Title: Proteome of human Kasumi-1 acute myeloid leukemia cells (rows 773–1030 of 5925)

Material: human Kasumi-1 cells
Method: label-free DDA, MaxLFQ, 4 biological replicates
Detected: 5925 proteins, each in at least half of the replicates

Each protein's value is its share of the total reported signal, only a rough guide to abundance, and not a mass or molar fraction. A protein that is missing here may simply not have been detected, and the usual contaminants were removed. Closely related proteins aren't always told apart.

SH3BGRL3 SH3 domain-binding glutamic acid-rich-like protein 3 [Q9H299] — 0.027%
PSMD12 26S proteasome non-ATPase regulatory subunit 12 [O00232] — 0.027%
EIF3K Eukaryotic translation initiation factor 3 subunit K [Q9UBQ5] — 0.027%
TCOF1 Treacle protein [Q13428] — 0.027%
PLEK Pleckstrin [P08567] — 0.027%
SEC61A1 Protein transport protein Sec61 subunit alpha isoform 1 [P61619] — 0.027%
TMX1 Thioredoxin-related transmembrane protein 1 [Q9H3N1] — 0.027%
RBM25 RNA-binding protein 25 [P49756] — 0.027%
GRHPR Glyoxylate reductase/hydroxypyruvate reductase [Q9UBQ7] — 0.027%
HCFC1 Host cell factor 1 [P51610] — 0.027%
APEH Acylamino-acid-releasing enzyme [P13798] — 0.027%
ADSS2 Adenylosuccinate synthetase isozyme 2 [P30520] — 0.027%
ESYT2 Extended synaptotagmin-2 [A0FGR8] — 0.027%
GRK2 Beta-adrenergic receptor kinase 1 [P25098] — 0.027%
FARSA Phenylalanine--tRNA ligase alpha subunit [Q9Y285] — 0.027%
CPT1A Carnitine O-palmitoyltransferase 1, liver isoform [P50416] — 0.027%
MTDH Protein LYRIC [Q86UE4] — 0.027%
BRIX1 Ribosome biogenesis protein BRX1 homolog [Q8TDN6] — 0.027%
OTUB1 Ubiquitin thioesterase OTUB1 [Q96FW1] — 0.027%
EIF4A2 Eukaryotic initiation factor 4A-II [Q14240] — 0.026%
SRSF9 Serine/arginine-rich splicing factor 9 [Q13242] — 0.026%
LAMP1 Lysosome-associated membrane glycoprotein 1 [P11279] — 0.026%
EXOSC10 Exosome complex component 10 [Q01780] — 0.026%
ATXN10 Ataxin-10 [Q9UBB4] — 0.026%
RHOG Rho-related GTP-binding protein RhoG [P84095] — 0.026%
UBE2M NEDD8-conjugating enzyme Ubc12 [P61081] — 0.026%
TBCB Tubulin-folding cofactor B [Q99426] — 0.026%
TWF2 Twinfilin-2 [Q6IBS0] — 0.026%
HDAC1 Histone deacetylase 1 [Q13547] — 0.026%
ATL3 Atlastin-3 [Q6DD88] — 0.026%
NANS N-acetylneuraminate-9-phosphate synthase [Q9NR45] — 0.026%
PMPCA Mitochondrial-processing peptidase subunit alpha [Q10713] — 0.026%
MYL12A Myosin regulatory light chain 12A [P19105] — 0.026%
ACADVL Very long-chain specific acyl-CoA dehydrogenase, mitochondrial [P49748] — 0.026%
RBM8A RNA-binding protein 8A [Q9Y5S9] — 0.026%
SKP1 S-phase kinase-associated protein 1 [P63208] — 0.026%
GSTK1 Glutathione S-transferase kappa 1 [Q9Y2Q3] — 0.026%
GAA Lysosomal alpha-glucosidase [P10253] — 0.026%
TAOK3 Serine/threonine-protein kinase TAO3 [Q9H2K8] — 0.026%
TMED10 Transmembrane emp24 domain-containing protein 10 [P49755] — 0.025%
LRRC47 Leucine-rich repeat-containing protein 47 [Q8N1G4] — 0.025%
PSMC5 26S proteasome regulatory subunit 8 [P62195] — 0.025%
PRPS1 Ribose-phosphate pyrophosphokinase 1 [P60891] — 0.025%
SON Protein SON [P18583] — 0.025%
DBI Acyl-CoA-binding protein [P07108] — 0.025%
IGF2BP3 Insulin-like growth factor 2 mRNA-binding protein 3 [O00425] — 0.025%
GNL3 Guanine nucleotide-binding protein-like 3 [Q9BVP2] — 0.025%
USO1 General vesicular transport factor p115 [O60763] — 0.025%
NAP1L4 Nucleosome assembly protein 1-like 4 [Q99733] — 0.025%
SLC3A2 Amino acid transporter heavy chain SLC3A2 [P08195] — 0.025%
AIMP1 Aminoacyl tRNA synthase complex-interacting multifunctional protein 1 [Q12904] — 0.025%
DEK Protein DEK [P35659] — 0.025%
CDC5L Cell division cycle 5-like protein [Q99459] — 0.025%
CYB5B Cytochrome b5 type B [O43169] — 0.025%
ELMO1 Engulfment and cell motility protein 1 [Q92556] — 0.025%
FKBP5 Peptidyl-prolyl cis-trans isomerase FKBP5 [Q13451] — 0.025%
EDC4 Enhancer of mRNA-decapping protein 4 [Q6P2E9] — 0.025%
SAE1 SUMO-activating enzyme subunit 1 [Q9UBE0] — 0.025%
SAFB Scaffold attachment factor B1 [Q15424] — 0.025%
EIF4H Eukaryotic translation initiation factor 4H [Q15056] — 0.024%
RBM39 RNA-binding protein 39 [Q14498] — 0.024%
PES1 Pescadillo homolog [O00541] — 0.024%
LASP1 LIM and SH3 domain protein 1 [Q14847] — 0.024%
TOMM40 Mitochondrial import receptor subunit TOM40 homolog [O96008] — 0.024%
STAT3 Signal transducer and activator of transcription 3 [P40763] — 0.024%
SEPTIN6 Septin-6 [Q14141] — 0.024%
UQCRH Cytochrome b-c1 complex subunit 6, mitochondrial [P07919] — 0.024%
PRRC2C Protein PRRC2C [Q9Y520] — 0.024%
MOGS Mannosyl-oligosaccharide glucosidase [Q13724] — 0.024%
RPS28 Small ribosomal subunit protein eS28 [P62857] — 0.024%
PSMB1 Proteasome subunit beta type-1 [P20618] — 0.024%
STAT5A Signal transducer and activator of transcription 5A [P42229] — 0.024%
CORO7 Coronin-7 [P57737] — 0.024%
CTSC Dipeptidyl peptidase 1 [P53634] — 0.024%
MMS19 MMS19 nucleotide excision repair protein homolog [Q96T76] — 0.024%
DCTN2 Dynactin subunit 2 [Q13561] — 0.024%
RTN4 Reticulon-4 [Q9NQC3] — 0.024%
RBM4 RNA-binding protein 4 [Q9BWF3] — 0.024%
YWHAH 14-3-3 protein eta [Q04917] — 0.024%
SNRNP40 U5 small nuclear ribonucleoprotein 40 kDa protein [Q96DI7] — 0.024%
EIF4E Eukaryotic translation initiation factor 4E [P06730] — 0.024%
H3C1 Histone H3.1 [P68431] — 0.024%
TECR Very-long-chain enoyl-CoA reductase [Q9NZ01] — 0.024%
ATP5MG ATP synthase F(0) complex subunit g, mitochondrial [O75964] — 0.024%
RRM1 Ribonucleoside-diphosphate reductase large subunit [P23921] — 0.024%
SMARCA4 SWI/SNF-related matrix-associated actin-dependent regulator of chromatin subfamily A member 4 [P51532] — 0.024%
MANF Mesencephalic astrocyte-derived neurotrophic factor [P55145] — 0.023%
DPP3 Dipeptidyl peptidase 3 [Q9NY33] — 0.023%
GLOD4 Glyoxalase domain-containing protein 4 [Q9HC38] — 0.023%
RAVER1 Ribonucleoprotein PTB-binding 1 [Q8IY67] — 0.023%
ARPC4 Actin-related protein 2/3 complex subunit 4 [P59998] — 0.023%
MLEC Malectin [Q14165] — 0.023%
NUP155 Nuclear pore complex protein Nup155 [O75694] — 0.023%
ANP32E Acidic leucine-rich nuclear phosphoprotein 32 family member E [Q9BTT0] — 0.023%
GSPT1 Eukaryotic peptide chain release factor GTP-binding subunit ERF3A [P15170] — 0.023%
SF3A2 Splicing factor 3A subunit 2 [Q15428] — 0.023%
BLMH Bleomycin hydrolase [Q13867] — 0.023%
SNRPD3 Small nuclear ribonucleoprotein Sm D3 [P62318] — 0.023%
ATP1B3 Sodium/potassium-transporting ATPase subunit beta-3 [P54709] — 0.023%
HTATSF1 17S U2 SnRNP complex component HTATSF1 [O43719] — 0.023%
TIMM44 Mitochondrial import inner membrane translocase subunit TIM44 [O43615] — 0.023%
COLGALT1 Procollagen galactosyltransferase 1 [Q8NBJ5] — 0.023%
ITGA5 Integrin alpha-5 [P08648] — 0.023%
PSMC2 26S proteasome regulatory subunit 7 [P35998] — 0.023%
MAPRE1 Microtubule-associated protein RP/EB family member 1 [Q15691] — 0.023%
SART3 Spliceosome associated factor 3, U4/U6 recycling protein [Q15020] — 0.023%
ARCN1 Coatomer subunit delta [P48444] — 0.023%
EIF3J Eukaryotic translation initiation factor 3 subunit J [O75822] — 0.023%
NAMPT Nicotinamide phosphoribosyltransferase [P43490] — 0.023%
CDC37 Hsp90 co-chaperone Cdc37 [Q16543] — 0.023%
BCCIP BRCA2 and CDKN1A-interacting protein [Q9P287] — 0.023%
TRA2B Transformer-2 protein homolog beta [P62995] — 0.023%
SFXN1 Sideroflexin-1 [Q9H9B4] — 0.023%
SUGT1 Protein SGT1 homolog [Q9Y2Z0] — 0.023%
ATP5F1D ATP synthase F(1) complex subunit delta, mitochondrial [P30049] — 0.022%
CNPY3 Protein canopy homolog 3 [Q9BT09] — 0.022%
NIT2 Omega-amidase NIT2 [Q9NQR4] — 0.022%
RPL35A Large ribosomal subunit protein eL33 [P18077] — 0.022%
BTF3L4 Transcription factor BTF3 homolog 4 [Q96K17] — 0.022%
CTBP1 C-terminal-binding protein 1 [Q13363] — 0.022%
DDX42 ATP-dependent RNA helicase DDX42 [Q86XP3] — 0.022%
NUP98 Nuclear pore complex protein Nup98-Nup96 [P52948] — 0.022%
BTK Tyrosine-protein kinase BTK [Q06187] — 0.022%
EBNA1BP2 Probable rRNA-processing protein EBP2 [Q99848] — 0.022%
EXOC4 Exocyst complex component 4 [Q96A65] — 0.022%
TSPO Translocator protein [P30536] — 0.022%
PABPC4 Polyadenylate-binding protein 4 [Q13310] — 0.022%
SAR1A Small COPII coat GTPase SAR1A [Q9NR31] — 0.022%
ARPC5 Actin-related protein 2/3 complex subunit 5 [O15511] — 0.022%
SNRPD1 Small nuclear ribonucleoprotein Sm D1 [P62314] — 0.022%
SLK STE20-like serine/threonine-protein kinase [Q9H2G2] — 0.022%
PMPCB Mitochondrial-processing peptidase subunit beta [O75439] — 0.022%
OPA1 Dynamin-like GTPase OPA1, mitochondrial [O60313] — 0.022%
NUP50 Nuclear pore complex protein Nup50 [Q9UKX7] — 0.022%
RRP1B Ribosomal RNA processing protein 1 homolog B [Q14684] — 0.022%
PDCD5 Programmed cell death protein 5 [O14737] — 0.022%
PSIP1 PC4 and SFRS1-interacting protein [O75475] — 0.022%
CA2 Carbonic anhydrase 2 [P00918] — 0.022%
CIP29 CIP29 protein [Q567R9] — 0.022%
AP2A1 AP-2 complex subunit alpha-1 [O95782] — 0.022%
CPSF6 Cleavage and polyadenylation specificity factor subunit 6 [Q16630] — 0.022%
RTRAF RNA transcription, translation and transport factor protein [Q9Y224] — 0.022%
GRPEL1 GrpE protein homolog 1, mitochondrial [Q9HAV7] — 0.022%
EWSR1 RNA-binding protein EWS [Q01844] — 0.021%
PYGB Glycogen phosphorylase, brain form [P11216] — 0.021%
STK26 Serine/threonine-protein kinase 26 [Q9P289] — 0.021%
TPD52L2 Tumor protein D54 [O43399] — 0.021%
RAD50 DNA repair protein RAD50 [Q92878] — 0.021%
POLR2A DNA-directed RNA polymerase II subunit RPB1 [P24928] — 0.021%
MRTO4 mRNA turnover protein 4 homolog [Q9UKD2] — 0.021%
EEA1 Early endosome antigen 1 [Q15075] — 0.021%
OXCT1 Succinyl-CoA:3-ketoacid coenzyme A transferase 1, mitochondrial [P55809] — 0.021%
NDUFS3 NADH dehydrogenase [ubiquinone] iron-sulfur protein 3, mitochondrial [O75489] — 0.021%
CELF2 CUGBP Elav-like family member 2 [O95319] — 0.021%
AKR1B1 Aldo-keto reductase family 1 member B1 [P15121] — 0.021%
FDFT1 Squalene synthase [P37268] — 0.021%
RNPEP Aminopeptidase B [Q9H4A4] — 0.021%
UBE2V1 Ubiquitin-conjugating enzyme E2 variant 1 [Q13404] — 0.021%
UCHL5 Ubiquitin carboxyl-terminal hydrolase [Q5LJA5] — 0.021%
WDR12 Ribosome biogenesis protein WDR12 [Q9GZL7] — 0.021%
ARHGEF6 Rho guanine nucleotide exchange factor 6 [Q15052] — 0.021%
OCIAD1 OCIA domain-containing protein 1 [Q9NX40] — 0.021%
KPNA3 Importin subunit alpha-4 [O00505] — 0.021%
HMGN5 High mobility group nucleosome-binding domain-containing protein 5 [P82970] — 0.021%
TBL1XR1 F-box-like/WD repeat-containing protein TBL1XR1 [Q9BZK7] — 0.021%
DRG1 Developmentally-regulated GTP-binding protein 1 [Q9Y295] — 0.021%
DLAT Dihydrolipoyllysine-residue acetyltransferase component of pyruvate dehydrogenase complex, mitochondrial [P10515] — 0.021%
RBM28 RNA-binding protein 28 [Q9NW13] — 0.021%
UQCRFS1/UQCRFS1P1 Cytochrome b-c1 complex subunit Rieske, mitochondrial [P47985] — 0.021%
PSMA4 Proteasome subunit alpha type-4 [P25789] — 0.02%
VPS13C Intermembrane lipid transfer protein VPS13C [Q709C8] — 0.02%
PPP2CA Serine/threonine-protein phosphatase 2A catalytic subunit alpha isoform [P67775] — 0.02%
SNRPA1 U2 small nuclear ribonucleoprotein A' [P09661] — 0.02%
THOC2 THO complex subunit 2 [Q8NI27] — 0.02%
APBB1IP Amyloid beta A4 precursor protein-binding family B member 1-interacting protein [Q7Z5R6] — 0.02%
GSTM1 Glutathione S-transferase Mu 1 [P09488] — 0.02%
UBTF Nucleolar transcription factor 1 [P17480] — 0.02%
SARS1 Serine--tRNA ligase, cytoplasmic [P49591] — 0.02%
SYMPK Symplekin [Q92797] — 0.02%
UROD Uroporphyrinogen decarboxylase [P06132] — 0.02%
DNAJB11 DnaJ homolog subfamily B member 11 [Q9UBS4] — 0.02%
H1-10 Histone H1.10 [Q92522] — 0.02%
CYFIP1 Cytoplasmic FMR1-interacting protein 1 [Q7L576] — 0.02%
PRPF40A Pre-mRNA-processing factor 40 homolog A [O75400] — 0.02%
UBAP2L Ubiquitin-associated protein 2-like [Q14157] — 0.02%
TOR1AIP1 Torsin-1A-interacting protein 1 [Q5JTV8] — 0.02%
ACADM Medium-chain specific acyl-CoA dehydrogenase, mitochondrial [P11310] — 0.02%
SF1 Splicing factor 1 [Q15637] — 0.02%
UNC45A Protein unc-45 homolog A [Q9H3U1] — 0.02%
PRMT5 Protein arginine N-methyltransferase 5 [O14744] — 0.02%
EIF2A Eukaryotic translation initiation factor 2A [Q9BY44] — 0.02%
H2BC21/H2BC11/H2BC3/… Histone H2B type 2-E [Q16778] — 0.02%
DLST Dihydrolipoyllysine-residue succinyltransferase component of 2-oxoglutarate dehydrogenase complex, mitochondrial [P36957] — 0.02%
PSMB2 Proteasome subunit beta type-2 [P49721] — 0.02%
NOC3L Nucleolar complex protein 3 homolog [Q8WTT2] — 0.02%
SCCPDH Saccharopine dehydrogenase-like oxidoreductase [Q8NBX0] — 0.02%
ERO1A ERO1-like protein alpha [Q96HE7] — 0.02%
RECQL ATP-dependent DNA helicase Q1 [P46063] — 0.02%
DNAJB1 DnaJ homolog subfamily B member 1 [P25685] — 0.02%
UGP2 UTP--glucose-1-phosphate uridylyltransferase [Q16851] — 0.02%
PGLS 6-phosphogluconolactonase [O95336] — 0.02%
MSH2 DNA mismatch repair protein Msh2 [P43246] — 0.02%
PDS5B Sister chromatid cohesion protein PDS5 homolog B [Q9NTI5] — 0.02%
UBE2D3/UBE2D2 Ubiquitin-conjugating enzyme E2 D3 [P61077] — 0.02%
FMNL1 Formin-like protein 1 [O95466] — 0.02%
ARHGEF1 Rho guanine nucleotide exchange factor 1 [Q92888] — 0.02%
TRMT10C tRNA methyltransferase 10 homolog C [Q7L0Y3] — 0.02%
PSMA2 Proteasome subunit alpha type-2 [P25787] — 0.02%
TXNDC12 Thioredoxin domain-containing protein 12 [O95881] — 0.02%
SEPTIN2 Septin-2 [Q15019] — 0.02%
ACACA Acetyl-CoA carboxylase 1 [Q13085] — 0.019%
ABRACL Costars family protein ABRACL [Q9P1F3] — 0.019%
SEC23B Protein transport protein Sec23B [Q15437] — 0.019%
PPID Peptidyl-prolyl cis-trans isomerase D [Q08752] — 0.019%
RPS29 Small ribosomal subunit protein uS14 [P62273] — 0.019%
IDH1 Isocitrate dehydrogenase [NADP] cytoplasmic [O75874] — 0.019%
LCP1 Plastin-2 [P13796] — 0.019%
PSMB5 Proteasome subunit beta type-5 [P28074] — 0.019%
CHERP Calcium homeostasis endoplasmic reticulum protein [Q8IWX8] — 0.019%
TBCD Tubulin-specific chaperone D [Q9BTW9] — 0.019%
PGAM5 Serine/threonine-protein phosphatase PGAM5, mitochondrial [Q96HS1] — 0.019%
SARS2 Serine--tRNA ligase, mitochondrial [Q9NP81] — 0.019%
DDX24 ATP-dependent RNA helicase DDX24 [Q9GZR7] — 0.019%
PABPN1/BCL2L2 Polyadenylate-binding protein 2 [Q86U42] — 0.019%
GSS Glutathione synthetase [P48637] — 0.019%
TNPO3 Transportin-3 [Q9Y5L0] — 0.019%
SNX5 Sorting nexin-5 [Q9Y5X3] — 0.019%
AIP AH receptor-interacting protein [O00170] — 0.019%
USP7 Ubiquitin carboxyl-terminal hydrolase 7 [Q93009] — 0.019%
MAPK1 Mitogen-activated protein kinase 1 [P28482] — 0.019%
RAC1 Ras-related C3 botulinum toxin substrate 1 [P63000] — 0.019%
GOT1 Aspartate aminotransferase, cytoplasmic [P17174] — 0.019%
GTSF1 Gametocyte-specific factor 1 [Q8WW33] — 0.019%
BAG6 Large proline-rich protein BAG6 [P46379] — 0.019%
YBX3 Y-box-binding protein 3 [P16989] — 0.019%
COMMD2 COMM domain-containing protein 2 [Q86X83] — 0.019%
SART1 U4/U6.U5 tri-snRNP-associated protein 1 [O43290] — 0.019%
CPSF2 Cleavage and polyadenylation specificity factor subunit 2 [Q9P2I0] — 0.019%
SNX2 Sorting nexin-2 [O60749] — 0.019%
ABCF2 ATP-binding cassette sub-family F member 2 [Q9UG63] — 0.019%
ARHGAP1 Rho GTPase-activating protein 1 [Q07960] — 0.019%
UBE2I SUMO-conjugating enzyme UBC9 [P63279] — 0.018%
NAPA Alpha-soluble NSF attachment protein [P54920] — 0.018%
OGDH 2-oxoglutarate dehydrogenase complex component E1 [Q02218] — 0.018%
ARL8B ADP-ribosylation factor-like protein 8B [Q9NVJ2] — 0.018%
SAMM50 Sorting and assembly machinery component 50 homolog [Q9Y512] — 0.018%
CAPN1 Calpain-1 catalytic subunit [P07384] — 0.018%
SUPT5H Transcription elongation factor SPT5 [O00267] — 0.018%
THOP1 Thimet oligopeptidase [P52888] — 0.018%
LYPLA1 Acyl-protein thioesterase 1 [O75608] — 0.018%
ABHD14B Putative protein-lysine deacylase ABHD14B [Q96IU4] — 0.018%
ZNF207 BUB3-interacting and GLEBS motif-containing protein ZNF207 [O43670] — 0.018%
PNPT1 Polyribonucleotide nucleotidyltransferase 1, mitochondrial [Q8TCS8] — 0.018%
RUFY1 RUN and FYVE domain-containing protein 1 [Q96T51] — 0.018%
DDX23 Probable ATP-dependent RNA helicase DDX23 [Q9BUQ8] — 0.018%
POLD1 DNA polymerase delta catalytic subunit [P28340] — 0.018%
PSME3 Proteasome activator complex subunit 3 [P61289] — 0.018%
VPS4B Vacuolar protein sorting-associated protein 4B [O75351] — 0.018%